== Chlorocebus sabaeus IQ motif containing GTPase activating protein 2 (IQGAP2) ==

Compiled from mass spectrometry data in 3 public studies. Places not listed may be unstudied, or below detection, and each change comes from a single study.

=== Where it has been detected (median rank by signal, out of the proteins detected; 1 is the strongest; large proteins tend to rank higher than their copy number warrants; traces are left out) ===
- Vero E6 cells  rank 2400 of 6100 (1 study)
- Vero E6 cells (Chlorocebus sabaeus with Severe acute respiratory syndrome coronavirus 2)  rank 2600 of 6100 (1 study)
- COS-7 cells  rank 3700 of 7900 (1 study)

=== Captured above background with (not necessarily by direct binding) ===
- GFP-Rac1 Q61L pull-down vs GFP alone, in anti-GFP pull-downs from transfected COS7 cells: quantified only in Rac1 Q61L (n=3)
- GFP-Rac1 P29S/Q61L pull-down vs GFP alone, in anti-GFP pull-downs from transfected COS7 cells: quantified only in Rac1 P29S/Q61L (n=3)